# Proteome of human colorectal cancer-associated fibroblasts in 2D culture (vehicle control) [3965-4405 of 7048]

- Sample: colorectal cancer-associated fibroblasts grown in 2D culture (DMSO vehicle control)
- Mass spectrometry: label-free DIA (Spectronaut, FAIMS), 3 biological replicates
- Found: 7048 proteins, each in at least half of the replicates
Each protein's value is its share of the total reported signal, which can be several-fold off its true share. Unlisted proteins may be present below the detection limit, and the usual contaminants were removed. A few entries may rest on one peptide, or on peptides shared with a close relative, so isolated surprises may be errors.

DNA excision repair protein ERCC-5 (ERCC5): 17 ppm; Coiled-coil domain-containing protein 9B (CCDC9B): 17 ppm; 3-phosphoinositide-dependent protein kinase 1 (PDPK1): 17 ppm; Oxysterol-binding protein-related protein 2 (OSBPL2): 17 ppm; Coiled-coil domain-containing protein 71L (CCDC71L): 17 ppm; RNA-binding protein 24 (RBM24/RBM38): 17 ppm; Tyrosine-protein kinase Fer (FER): 17 ppm; Macrosialin (CD68): 17 ppm; Pleckstrin homology-like domain family A member 1 (PHLDA1): 17 ppm; Periodic tryptophan protein 2 homolog (PWP2): 17 ppm; Lysine-specific demethylase 2A (KDM2A): 17 ppm; Small subunit processome component 20 homolog (UTP20): 17 ppm; E1A-binding protein p400 (EP400): 17 ppm; Breakpoint cluster region protein (BCR): 17 ppm; Protein-L-isoaspartate O-methyltransferase domain-containing protein 1 (PCMTD1): 17 ppm; Helicase SRCAP (SRCAP): 17 ppm; Rab9 effector protein with kelch motifs (RABEPK): 17 ppm; PHD finger protein 1 (PHF1): 17 ppm; Palmitoyl thioesterase CPT1C (CPT1C): 17 ppm; Charged multivesicular body protein 4a (CHMP4A): 17 ppm; Secernin-3 (SCRN3): 17 ppm; Ras GTPase-activating-like protein IQGAP3 (IQGAP3): 17 ppm; Coiled-coil and C2 domain-containing protein 1B (CC2D1B): 17 ppm; Bleomycin hydrolase (BLMH): 17 ppm; ATPase family gene 2 protein homolog B (AFG2B): 17 ppm; E3 ubiquitin-protein ligase Midline-1 (MID1): 17 ppm.
Poly(ADP-ribose) glycohydrolase (PARG): 17 ppm; Adhesion G protein-coupled receptor A2 (ADGRA2): 17 ppm; Centrosomal protein of 41 kDa (CEP41): 17 ppm; Tetratricopeptide repeat protein 13 (TTC13): 17 ppm; Ribonuclease H2 subunit A (RNASEH2A): 17 ppm; Actin maturation protease (ACTMAP): 17 ppm; P2X purinoceptor 7 (P2RX7): 17 ppm; Optic atrophy 3 protein (OPA3): 17 ppm; Adaptin ear-binding coat-associated protein 1 (NECAP1): 17 ppm; E3 ubiquitin-protein ligase UHRF2 (UHRF2): 17 ppm; General transcription factor 3C polypeptide 1 (GTF3C1): 17 ppm; Inactive rhomboid protein 1 (RHBDF1): 17 ppm; Rab GTPase-binding effector protein 1 (RABEP1): 17 ppm; RNA-binding protein 15 (RBM15): 17 ppm; Translation initiation factor eIF2 assembly protein (CDC123): 17 ppm; Protein CDV3 homolog (CDV3): 17 ppm; Cell division cycle protein 23 homolog (CDC23): 17 ppm; Sodium channel and clathrin linker 1 (SCLT1): 17 ppm; Chromodomain-helicase-DNA-binding protein 8 (CHD8): 17 ppm; Legumain (LGMN): 17 ppm; Lambda-crystallin homolog (CRYL1): 17 ppm; Integrator complex subunit 8 (INTS8): 17 ppm; Mammalian ependymin-related protein 1 (EPDR1): 17 ppm; Bromodomain-containing protein 4 (BRD4): 17 ppm; Receptor-interacting serine/threonine-protein kinase 2 (RIPK2): 17 ppm; Mitochondrial basic amino acids transporter (SLC25A29): 17 ppm.
Nuclear receptor corepressor 1 (NCOR1): 17 ppm; Serine/threonine-protein kinase 10 (STK10): 17 ppm; ER lumen protein-retaining receptor 3 (KDELR3): 17 ppm; Pre-rRNA-processing protein TSR1 homolog (TSR1): 17 ppm; Kinesin-like protein KIF1C (KIF1C): 17 ppm; Translation factor GUF1, mitochondrial (GUF1): 17 ppm; Actin, cytoplasmic 1 (ACTB): 17 ppm; Zinc finger protein 579 (ZNF579): 17 ppm; GPI-anchor transamidase component GPAA1 (GPAA1): 17 ppm; Pre-mRNA-splicing regulator WTAP (WTAP): 17 ppm; Peroxisomal biogenesis factor 3 (PEX3): 17 ppm; Ras-related protein Ral-A (RALA): 17 ppm; 5'-nucleotidase domain-containing protein 1 (NT5DC1): 17 ppm; Bifunctional UDP-N-acetylglucosamine 2-epimerase/N-acetylmannosamine kinase (GNE): 17 ppm; Serine/threonine-protein phosphatase 6 regulatory ankyrin repeat subunit A (ANKRD28): 17 ppm; Formylglycine-generating enzyme (SUMF1): 17 ppm; Protein FAM171A1 (FAM171A1): 17 ppm; Adenosine 5'-monophosphoramidase HINT3 (HINT3): 17 ppm; Tetratricopeptide repeat protein 27 (TTC27): 17 ppm; Vesicle transport through interaction with t-SNAREs homolog 1B (VTI1B): 17 ppm; Disks large-associated protein 5 (DLGAP5): 17 ppm; E3 ubiquitin-protein ligase RNF114 (RNF114): 17 ppm; Tubulin-specific chaperone cofactor E-like protein (TBCEL): 17 ppm; PTB domain-containing engulfment adapter protein 1 (GULP1): 17 ppm; Poly(A) RNA polymerase, mitochondrial (MTPAP): 17 ppm; Transducin beta-like protein 3 (TBL3): 17 ppm.
Cleavage stimulation factor subunit 2 tau variant (CSTF2T): 17 ppm; Transcriptional regulator protein Pur-beta (PURB): 17 ppm; Nuclear envelope pore membrane protein POM 121C (POM121C): 17 ppm; [Pyruvate dehydrogenase (acetyl-transferring)] kinase isozyme 1, mitochondrial (PDK1): 17 ppm; Abasic site processing protein HMCES (HMCES): 17 ppm; Ubiquitin carboxyl-terminal hydrolase MINDY-3 (MINDY3): 17 ppm; Translocator protein (TSPO): 17 ppm; Targeting protein for Xklp2 (TPX2): 17 ppm; GDP-fucose protein O-fucosyltransferase 4 (FUT11): 17 ppm; 7SK snRNA methylphosphate capping enzyme (MEPCE): 17 ppm; Polycomb complex protein BMI-1 (BMI1): 17 ppm; Serine/threonine-protein kinase Nek6 (NEK6): 16 ppm; Programmed cell death protein 2-like (PDCD2L): 16 ppm; von Willebrand factor A domain-containing protein 8 (VWA8): 16 ppm; Alpha-mannosidase 2C1 (MAN2C1): 16 ppm; Phosphoribosyl pyrophosphate synthase-associated protein 2 (PRPSAP2): 16 ppm; Polymerase delta-interacting protein 3 (POLDIP3): 16 ppm; FAD synthase (FLAD1): 16 ppm; Probable ATP-dependent RNA helicase DDX20 (DDX20): 16 ppm; Rab-like protein 2A (RABL2A/RABL2B): 16 ppm; RNA polymerase-associated protein RTF1 homolog (RTF1): 16 ppm; MORC family CW-type zinc finger protein 3 (MORC3): 16 ppm; DNA-directed RNA polymerase I subunit RPA1 (POLR1A): 16 ppm; Zinc finger protein 668 (ZNF668): 16 ppm; GPI ethanolamine phosphate transferase 3, catalytic subunit (PIGO): 16 ppm; Conserved oligomeric Golgi complex subunit 1 (COG1): 16 ppm.
Zinc finger protein 362 (ZNF362): 16 ppm; Retrotransposon Gag-like protein 8C (RTL8C): 16 ppm; GDP-Man:Man(3)GlcNAc(2)-PP-Dol alpha-1,2-mannosyltransferase (ALG11): 16 ppm; CCN family member 2 (CCN2): 16 ppm; Segment polarity protein dishevelled homolog DVL-1 (DVL1): 16 ppm; Intraflagellar transport protein 25 homolog (IFT25): 16 ppm; Protein MAK16 homolog (MAK16): 16 ppm; Inositol hexakisphosphate and diphosphoinositol-pentakisphosphate kinase 1 (PPIP5K1): 16 ppm; Endoplasmic reticulum-Golgi intermediate compartment protein 3 (ERGIC3): 16 ppm; Acidic leucine-rich nuclear phosphoprotein 32 family member E (ANP32E): 16 ppm; 5'-nucleotidase domain-containing protein 3 (NT5DC3): 16 ppm; Lysosomal phospholipase A and acyltransferase (PLA2G15): 16 ppm; Baculoviral IAP repeat-containing protein 2 (BIRC2): 16 ppm; Histone-lysine N-methyltransferase SETMAR (SETMAR): 16 ppm; Cathepsin K (CTSK): 16 ppm; Zinc finger protein ZPR1 (ZPR1): 16 ppm; Transmembrane protein 131 (TMEM131): 16 ppm; Regulation of nuclear pre-mRNA domain-containing protein 2 (RPRD2): 16 ppm; Myotubularin-related protein 9 (MTMR9): 16 ppm; Protein Smaug homolog 1 (SAMD4A): 16 ppm; RAD50-interacting protein 1 (RINT1): 16 ppm; Reactive oxygen species modulator 1 (ROMO1): 16 ppm; Iron-sulfur clusters transporter ABCB7, mitochondrial (ABCB7): 16 ppm; Zinc finger E-box-binding homeobox 1 (ZEB1): 16 ppm; Zinc finger C2HC domain-containing protein 1A (ZC2HC1A): 16 ppm; Protein ENL (MLLT1): 16 ppm.
ESF1 homolog (ESF1): 16 ppm; Tetraspanin-14 (TSPAN14): 16 ppm; RB1-inducible coiled-coil protein 1 (RB1CC1): 16 ppm; E3 ubiquitin-protein ligase TRIM56 (TRIM56): 16 ppm; CREB-binding protein (CREBBP): 16 ppm; Golgin subfamily A member 7 (GOLGA7): 16 ppm; Transmembrane protein 177 (TMEM177): 16 ppm; Polypyrimidine tract-binding protein 2 (PTBP2): 16 ppm; Integrin alpha-11 (ITGA11): 16 ppm; rRNA methyltransferase 3, mitochondrial (MRM3): 16 ppm; Integrator complex subunit 2 (INTS2): 16 ppm; PDZ domain-containing protein 8 (PDZD8): 16 ppm; SHC-transforming protein 1 (SHC1): 16 ppm; Vesicle transport protein GOT1B (GOLT1B): 16 ppm; Triacylglycerol hydrolase DDHD2 (DDHD2): 16 ppm; Extracellular sulfatase Sulf-1 (SULF1): 16 ppm; Cytoplasmic 60S subunit biogenesis factor ZNF622 (ZNF622): 16 ppm; Uncharacterized protein CXorf38 (CXorf38): 16 ppm; DENN domain-containing protein 2B (DENND2B): 16 ppm; Probable bifunctional dTTP/UTP pyrophosphatase/methyltransferase protein (ASMTL): 16 ppm; Target of rapamycin complex subunit LST8 (MLST8): 16 ppm; Amyloid beta precursor like protein 2 (APLP2): 16 ppm; Leucine-rich repeat-containing protein 14 (LRRC14): 16 ppm; Phosphofurin acidic cluster sorting protein 2 (PACS2): 16 ppm; Actin, gamma-enteric smooth muscle (ACTG2): 16 ppm; Transcription initiation factor TFIID subunit 6 (TAF6): 16 ppm.
Ribitol 5-phosphate transferase FKRP (FKRP): 16 ppm; Transmembrane protein 70, mitochondrial (TMEM70): 16 ppm; FGGY carbohydrate kinase domain-containing protein (FGGY): 16 ppm; Intermembrane lipid transfer protein VPS13D (VPS13D): 16 ppm; Adrenodoxin, mitochondrial (FDX1): 16 ppm; DNA ligase 4 (LIG4): 16 ppm; Telomere length regulation protein TEL2 homolog (TELO2): 16 ppm; Exosome complex component RRP42 (EXOSC7): 16 ppm; U3 small nucleolar RNA-associated protein 25 homolog (UTP25): 16 ppm; Poly [ADP-ribose] polymerase tankyrase-1 (TNKS): 16 ppm; Pumilio homolog 2 (PUM2): 16 ppm; Lysine-specific demethylase 9 (RSBN1): 16 ppm; Zinc finger CCHC domain-containing protein 8 (ZCCHC8): 16 ppm; Vesicle transport through interaction with t-SNAREs homolog 1A (VTI1A): 16 ppm; RRP15-like protein (RRP15): 16 ppm; Calcium uptake protein 2, mitochondrial (MICU2): 16 ppm; Deoxyhypusine hydroxylase (DOHH): 16 ppm; Translation initiation factor IF-3, mitochondrial (MTIF3): 16 ppm; Threonine--tRNA ligase, mitochondrial (TARS2): 16 ppm; Focadhesin (FOCAD): 16 ppm; Integrator complex assembly factor BRAT1 (BRAT1): 16 ppm; DNA-directed RNA polymerase III subunit RPC6 (POLR3F): 16 ppm; B-cell lymphoma/leukemia 10 (BCL10): 16 ppm; E3 ubiquitin-protein ligase RNF170 (RNF170): 16 ppm; Anillin (ANLN): 16 ppm; Ras-related protein Rab-4B (RAB4B): 16 ppm.
Ras association domain-containing protein 2 (RASSF2): 16 ppm; Methenyltetrahydrofolate synthase domain-containing protein (MTHFSD): 16 ppm; Proteasome assembly chaperone 4 (PSMG4): 16 ppm; Transcriptional enhancer factor TEF-5 (TEAD3): 16 ppm; Kinesin-like protein KIF14 (KIF14): 16 ppm; Kelch-like protein 22 (KLHL22): 16 ppm; Pre-mRNA-splicing factor ISY1 homolog (ISY1): 16 ppm; Pleckstrin homology domain-containing family A member 4 (PLEKHA4): 16 ppm; Vascular cell adhesion protein 1 (VCAM1): 16 ppm; Ubiquitin-like protein 4A (UBL4A): 16 ppm; Ras-related protein Rab-27B (RAB27B): 16 ppm; Tuberin (TSC2): 16 ppm; Ataxin-3 (ATXN3): 16 ppm; ATP synthase F(0) complex subunit f, mitochondrial (ATP5MF): 16 ppm; TATA box-binding protein-like 1 (TBPL1): 16 ppm; Adenosine deaminase (ADA): 16 ppm; Heme oxygenase 1 (HMOX1): 16 ppm; Transcriptional activator protein Pur-alpha (PURA): 16 ppm; DNA-directed RNA polymerase III subunit RPC3 (POLR3C): 16 ppm; Kinesin light chain 4 (KLC4): 16 ppm; Thymidylate synthase (TYMS): 16 ppm; Phosphatidylinositol-3,5-bisphosphate 3-phosphatase MTMR2 (MTMR2): 16 ppm; REST corepressor 1 (RCOR1): 16 ppm; Mannosyl-oligosaccharide 1,2-alpha-mannosidase IB (MAN1A2): 16 ppm; Telomeric repeat-binding factor 2-interacting protein 1 (TERF2IP): 16 ppm; DNA-directed RNA polymerases I and III subunit RPAC2 (POLR1D): 16 ppm.
F-box only protein 30 (FBXO30): 15 ppm; Splicing factor YJU2 (YJU2): 15 ppm; Torsin-4A (TOR4A): 15 ppm; Cytosolic iron-sulfur assembly component 2A (CIAO2A): 15 ppm; Dedicator of cytokinesis protein 9 (DOCK9): 15 ppm; Cell adhesion molecule 1 (CADM1): 15 ppm; DNA-directed RNA polymerase II subunit RPB7 (POLR2G): 15 ppm; TBC1 domain family member 10B (TBC1D10B): 15 ppm; Solute carrier family 15 member 3 (SLC15A3): 15 ppm; BLOC-2 complex member HPS5 (HPS5): 15 ppm; NADH dehydrogenase [ubiquinone] 1 beta subcomplex subunit 1 (NDUFB1): 15 ppm; Palmitoyltransferase ZDHHC5 (ZDHHC5): 15 ppm; Thioredoxin-related transmembrane protein 2 (TMX2): 15 ppm; Beta-mannosidase (MANBA): 15 ppm; Sorting nexin-15 (SNX15): 15 ppm; Type 1 phosphatidylinositol 4,5-bisphosphate 4-phosphatase (PIP4P1): 15 ppm; Cytochrome c oxidase subunit 6A1, mitochondrial (COX6A1): 15 ppm; Probable ATP-dependent RNA helicase DDX41 (DDX41): 15 ppm; Importin-13 (IPO13): 15 ppm; Protein YIF1B (YIF1B): 15 ppm; F-box/LRR-repeat protein 15 (FBXL15): 15 ppm; Beta-1,3-glucosyltransferase (B3GLCT): 15 ppm; Syntaxin-binding protein 5 (STXBP5): 15 ppm; Leucine-rich repeat flightless-interacting protein 2 (LRRFIP2): 15 ppm; Apoptotic protease-activating factor 1 (APAF1): 15 ppm; Nuclear factor 1 X-type (NFIX): 15 ppm.
RNA polymerase II-associated protein 1 (RPAP1): 15 ppm; Pyrroline-5-carboxylate reductase 2 (PYCR2): 15 ppm; Serine/threonine-protein kinase 26 (STK26): 15 ppm; Membrane-associated phosphatidylinositol transfer protein 1 (PITPNM1): 15 ppm; Regulator of nonsense transcripts 3B (UPF3B): 15 ppm; Zinc finger FYVE domain-containing protein 1 (ZFYVE1): 15 ppm; V-type immunoglobulin domain-containing suppressor of T-cell activation (VSIR): 15 ppm; Solute carrier family 12 member 2 (SLC12A2): 15 ppm; Receptor-binding cancer antigen expressed on SiSo cells (EBAG9): 15 ppm; Filamin-binding LIM protein 1 (FBLIM1): 15 ppm; Protein kish-B (TMEM167B): 15 ppm; Mitogen-activated protein kinase-binding protein 1 (MAPKBP1): 15 ppm; Small ribosomal subunit protein mS35 (MRPS35): 15 ppm; F-box/LRR-repeat protein 8 (FBXL8): 15 ppm; Nischarin (NISCH): 15 ppm; Squalene synthase (FDFT1): 15 ppm; Molybdopterin synthase catalytic subunit (MOCS2): 15 ppm; RNA-binding protein 34 (RBM34): 15 ppm; Spermatogenesis-associated serine-rich protein 2 (SPATS2): 15 ppm; Riboflavin kinase (RFK): 15 ppm; F-box/LRR-repeat protein 18 (FBXL18): 15 ppm; CMP-N-acetylneuraminate-beta-galactosamide-alpha-2,3-sialyltransferase 1 (ST3GAL1): 15 ppm; S1 RNA-binding domain-containing protein 1 (SRBD1): 15 ppm; Nucleoside diphosphate kinase, mitochondrial (NME4): 15 ppm; A-kinase anchor protein 9 (AKAP9): 15 ppm; Tax1-binding protein 3 (TAX1BP3): 15 ppm.
3'-5' RNA helicase YTHDC2 (YTHDC2): 15 ppm; RNA-binding protein 7 (RBM7): 15 ppm; Syntaxin-2 (STX2): 15 ppm; Brain acid soluble protein 1 (BASP1): 15 ppm; ADP-ribosylation factor-binding protein GGA1 (GGA1): 15 ppm; Nucleolar GTP-binding protein 2 (GNL2): 15 ppm; Methionine synthase (MTR): 15 ppm; SWI/SNF complex subunit SMARCC1 (SMARCC1): 15 ppm; F-box only protein 4 (FBXO4): 15 ppm; Sentrin-specific protease 3 (SENP3): 15 ppm; Ataxin-2 (ATXN2): 15 ppm; SAP30-binding protein (SAP30BP): 15 ppm; Receptor expression-enhancing protein 3 (REEP3): 15 ppm; NAD(P)H oxidoreductase RTN4IP1, mitochondrial (RTN4IP1): 15 ppm; Mitogen-activated protein kinase kinase kinase 6 (MAP3K6): 15 ppm; Uracil-DNA glycosylase (UNG): 15 ppm; Pericentrin (PCNT): 15 ppm; Adenylate kinase isoenzyme 6 (AK6): 15 ppm; Golgi phosphoprotein 3-like (GOLPH3L): 15 ppm; A-kinase anchor protein 10, mitochondrial (AKAP10): 15 ppm; Germinal-center associated nuclear protein (MCM3AP): 15 ppm; Pannexin-1 (PANX1): 15 ppm; Protein misato homolog 1 (MSTO1): 15 ppm; Dedicator of cytokinesis protein 6 (DOCK6): 15 ppm; Rab11 family-interacting protein 1 (RAB11FIP1): 15 ppm; Regulatory-associated protein of mTOR (RPTOR): 15 ppm.
Transcription factor ETV6 (ETV6): 15 ppm; Beta-centractin (ACTR1B): 15 ppm; Vacuolar protein sorting-associated protein 8 homolog (VPS8): 15 ppm; Junctional adhesion molecule B (JAM2): 15 ppm; Polycomb protein EED (EED): 15 ppm; Pogo transposable element with ZNF domain (POGZ): 15 ppm; Cytochrome b5 reductase 4 (CYB5R4): 15 ppm; Histone deacetylase 4 (HDAC4): 15 ppm; Galactocerebrosidase (GALC): 15 ppm; TBC1 domain family member 2A (TBC1D2): 15 ppm; Chemerin-like receptor 1 (CMKLR1): 15 ppm; Ubiquitin carboxyl-terminal hydrolase 12 (USP12): 15 ppm; Ribonuclease H2 subunit C (RNASEH2C): 15 ppm; Interleukin-1 receptor-associated kinase 4 (IRAK4): 15 ppm; MICAL-like protein 2 (MICALL2): 15 ppm; Prickle-like protein 2 (PRICKLE2): 15 ppm; Tetratricopeptide repeat protein 39C (TTC39C): 15 ppm; Heat shock protein beta-8 (HSPB8): 15 ppm; mRNA export factor GLE1 (GLE1): 15 ppm; Iron-sulfur cluster assembly factor IBA57, mitochondrial (IBA57): 15 ppm; RNA-binding protein Musashi homolog 2 (MSI2): 15 ppm; Mas-related G-protein coupled receptor member F (MRGPRF): 15 ppm; Multifunctional methyltransferase subunit TRM112-like protein (TRMT112): 15 ppm; Syntaxin-18 (STX18): 15 ppm; Nucleus accumbens-associated protein 1 (NACC1): 15 ppm; F-box only protein 21 (FBXO21): 15 ppm.
Zinc finger protein 512 (ZNF512): 15 ppm; Beta-soluble NSF attachment protein (NAPB): 15 ppm; Glucosamine 6-phosphate N-acetyltransferase (GNPNAT1): 15 ppm; Alpha-1,2-mannosyltransferase ALG9 (ALG9): 15 ppm; Alpha-1,6-mannosylglycoprotein 6-beta-N-acetylglucosaminyltransferase A (MGAT5): 15 ppm; Ubiquitin-associated domain-containing protein 2 (UBAC2): 15 ppm; Kinetochore protein NDC80 homolog (NDC80): 15 ppm; Cytoplasmic protein NCK2 (NCK2): 15 ppm; DNA ligase 1 (LIG1): 15 ppm; Laminin subunit alpha-3 (LAMA3): 15 ppm; Ragulator complex protein LAMTOR1 (LAMTOR1): 15 ppm; U3 small nucleolar ribonucleoprotein protein IMP4 (IMP4): 15 ppm; Protein SAAL1 (SAAL1): 15 ppm; Zinc finger C3HC-type protein 1 (ZC3HC1): 15 ppm; Ubiquitin-conjugating enzyme E2 variant 3 (UEVLD): 15 ppm; Zinc finger CCHC domain-containing protein 24 (ZCCHC24): 15 ppm; Large ribosomal subunit protein eL29 (RPL29): 15 ppm; Diphthine methyl ester synthase (DPH5): 15 ppm; Biorientation of chromosomes in cell division protein 1 (BOD1): 15 ppm; Retinoic acid receptor RXR-beta (RXRB): 15 ppm; Protein SCO2 homolog, mitochondrial (SCO2): 15 ppm; Proton-coupled zinc antiporter SLC30A9, mitochondrial (SLC30A9): 15 ppm; Solute carrier family 25 member 16 (SLC25A16): 15 ppm; General transcription factor 3C polypeptide 2 (GTF3C2): 15 ppm; Conserved oligomeric Golgi complex subunit 2 (COG2): 15 ppm; Tubulin alpha-4A chain (TUBA4A): 15 ppm.
Matrilin-2 (MATN2): 15 ppm; PEST proteolytic signal-containing nuclear protein (PCNP): 15 ppm; NF-kappa-B inhibitor alpha (NFKBIA): 15 ppm; WD repeat domain phosphoinositide-interacting protein 4 (WDR45): 15 ppm; Metal transporter CNNM2 (CNNM2): 15 ppm; Tudor-interacting repair regulator protein (NUDT16L1): 15 ppm; Calcineurin subunit B type 1 (PPP3R1): 15 ppm; Notchless protein homolog 1 (NLE1): 14 ppm; Kinesin-like protein KIF11 (KIF11): 14 ppm; Mitochondrial thiamine pyrophosphate carrier (SLC25A19): 14 ppm; Receptor expression-enhancing protein 4 (REEP4): 14 ppm; Nuclease EXOG, mitochondrial (EXOG): 14 ppm; ADP-ribose pyrophosphatase, mitochondrial (NUDT9): 14 ppm; Arf-GAP with GTPase, ANK repeat and PH domain-containing protein 3 (AGAP3): 14 ppm; Zinc finger protein 22 (ZNF22): 14 ppm; Mitochondrial inner membrane m-AAA protease component paraplegin (SPG7): 14 ppm; Inositol hexakisphosphate kinase 1 (IP6K1): 14 ppm; Protein arginine methyltransferase NDUFAF7, mitochondrial (NDUFAF7): 14 ppm; Remodeling and spacing factor 1 (RSF1): 14 ppm; Queuine tRNA-ribosyltransferase accessory subunit 2 (QTRT2): 14 ppm; Phosphatidylinositol-3,5-bisphosphate 3-phosphatase MTMR14 (MTMR14): 14 ppm; Protein FAM107B (FAM107B): 14 ppm; SAFB-like transcription modulator (SLTM): 14 ppm; Carboxy-terminal domain RNA polymerase II polypeptide A small phosphatase 1 (CTDSP1): 14 ppm; Squalene monooxygenase (SQLE): 14 ppm; Transcription termination factor 4, mitochondrial (MTERF4): 14 ppm.
Protein phosphatase inhibitor 2 (PPP1R2): 14 ppm; P2X purinoceptor 4 (P2RX4): 14 ppm; Tight junction-associated protein 1 (TJAP1): 14 ppm; Phosphoribosyl pyrophosphate synthase-associated protein 1 (PRPSAP1): 14 ppm; Steroid receptor RNA activator 1 (SRA1): 14 ppm; Abl interactor 2 (ABI2): 14 ppm; Cytochrome b5 (CYB5A): 14 ppm; Transcription regulator protein BACH1 (BACH1): 14 ppm; Protein zer-1 homolog (ZER1): 14 ppm; NADH dehydrogenase [ubiquinone] flavoprotein 3, mitochondrial (NDUFV3): 14 ppm; mRNA decay activator protein ZFP36L1 (ZFP36L1): 14 ppm; RAB7A-interacting MON1-CCZ1 complex subunit 1 (RIMOC1): 14 ppm; Cytohesin-3 (CYTH3): 14 ppm; Protein-S-isoprenylcysteine O-methyltransferase (ICMT): 14 ppm; Mothers against decapentaplegic homolog 1 (SMAD1): 14 ppm; NAD-dependent protein deacetylase sirtuin-3, mitochondrial (SIRT3): 14 ppm; ADP-ribosylation factor-binding protein GGA2 (GGA2): 14 ppm; Segment polarity protein dishevelled homolog DVL-3 (DVL3): 14 ppm; Glycolipid transfer protein (GLTP): 14 ppm; Lymphoid-specific helicase (HELLS): 14 ppm; Thioredoxin domain-containing protein 15 (TXNDC15): 14 ppm; Exportin-4 (XPO4): 14 ppm; D-2-hydroxyglutarate dehydrogenase, mitochondrial (D2HGDH): 14 ppm; Ubiquitin carboxyl-terminal hydrolase MINDY-1 (MINDY1): 14 ppm; Beta-enolase (ENO3): 14 ppm; Schlafen family member 11 (SLFN11): 14 ppm.
Mitochondrial import receptor subunit TOM20 homolog (TOMM20): 14 ppm; NFATC2-interacting protein (NFATC2IP): 14 ppm; V-type proton ATPase 116 kDa subunit a 2 (ATP6V0A2): 14 ppm; Trafficking protein particle complex subunit 9 (TRAPPC9): 14 ppm; GRIP and coiled-coil domain-containing protein 1 (GCC1): 14 ppm; Ribose-5-phosphate isomerase (RPIA): 14 ppm; 1-phosphatidylinositol 4,5-bisphosphate phosphodiesterase beta-1 (PLCB1): 14 ppm; Formin-binding protein 4 (FNBP4): 14 ppm; Guanine nucleotide-binding protein subunit alpha-12 (GNA12): 14 ppm; Tether containing UBX domain for GLUT4 (ASPSCR1): 14 ppm; Arf-GAP domain and FG repeat-containing protein 2 (AGFG2): 14 ppm; Protein archease (ZBTB8OS): 14 ppm; Dual specificity protein phosphatase 23 (DUSP23): 14 ppm; Katanin p60 ATPase-containing subunit A-like 1 (KATNAL1): 14 ppm; Sperm-associated antigen 7 (SPAG7): 14 ppm; 8-oxo-dGDP phosphatase NUDT18 (NUDT18): 14 ppm; Probable phospholipid-transporting ATPase IIA (ATP9A): 14 ppm; Cytochrome c oxidase assembly factor 3 homolog, mitochondrial (COA3): 14 ppm; Phosphatidylinositol-3,5-bisphosphate 3-phosphatase MTMR6 (MTMR6): 14 ppm; Mitochondrial import inner membrane translocase subunit Tim23 (TIMM23): 14 ppm; ATP-dependent RNA helicase DDX24 (DDX24): 14 ppm; Eukaryotic translation initiation factor 4E transporter (EIF4ENIF1): 14 ppm; 28S rRNA (cytosine-C(5))-methyltransferase (NSUN5): 14 ppm; Peroxiredoxin-like 2C (PRXL2C): 14 ppm; Dual specificity mitogen-activated protein kinase kinase 7 (MAP2K7): 14 ppm; SAM and SH3 domain-containing protein 1 (SASH1): 14 ppm.
Latent-transforming growth factor beta-binding protein 4 (LTBP4): 14 ppm; ATPase inhibitor, mitochondrial (ATP5IF1): 14 ppm; Myristoylated alanine-rich C-kinase substrate (MARCKS): 14 ppm; Uncharacterized protein KIAA0825 (KIAA0825): 14 ppm; Condensin complex subunit 3 (NCAPG): 14 ppm; Mediator of RNA polymerase II transcription subunit 23 (MED23): 14 ppm; NADH dehydrogenase [ubiquinone] 1 beta subcomplex subunit 5, mitochondrial (NDUFB5): 14 ppm; RING-box protein 2 (RNF7): 14 ppm; RNA-binding protein 28 (RBM28): 14 ppm; Phosphorylase b kinase regulatory subunit beta (PHKB): 14 ppm; Integrator complex subunit 7 (INTS7): 14 ppm; Translation machinery-associated protein 16 (TMA16): 14 ppm; Zinc finger protein ubi-d4 (DPF2): 14 ppm; Uroporphyrinogen-III synthase (Mgu): 14 ppm; Diphosphoinositol polyphosphate phosphohydrolase 1 (NUDT3): 14 ppm; Death domain-containing protein CRADD (CRADD): 14 ppm; Integrator complex subunit 10 (INTS10): 14 ppm; Up-regulator of cell proliferation (URGCP): 14 ppm; Synaptojanin-2 (SYNJ2): 14 ppm; Chondroitin sulfate N-acetylgalactosaminyltransferase 2 (CSGALNACT2): 14 ppm; Hepatoma-derived growth factor-related protein 3 (HDGFL3): 14 ppm; Long-chain-fatty-acid--CoA ligase 5 (ACSL5): 14 ppm; Methylsterol monooxygenase 1 (MSMO1): 14 ppm; Glutathione hydrolase 7 (GGT7): 14 ppm; Putative hydroxypyruvate isomerase (HYI): 14 ppm.